== Bacteroides thetaiotaomicron proB – Glutamate 5-kinase [Q8A1E7] ==

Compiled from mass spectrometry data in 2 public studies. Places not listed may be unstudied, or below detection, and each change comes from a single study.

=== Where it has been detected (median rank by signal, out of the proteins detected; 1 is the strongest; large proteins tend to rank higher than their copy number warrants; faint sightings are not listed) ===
cultured cells (Bacteroides thetaiotaomicron with Agathobacter rectalis) [no. 910 of 2000 (1 study)]
cultured cells [no. 1000 of 1900 (2 studies, 880 to 1200)]

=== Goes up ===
egg-white protein vs glucose as sole carbon source — Bacteroides thetaiotaomicron VPI-5482 cultures in minimal medium — 2.2x (n=3)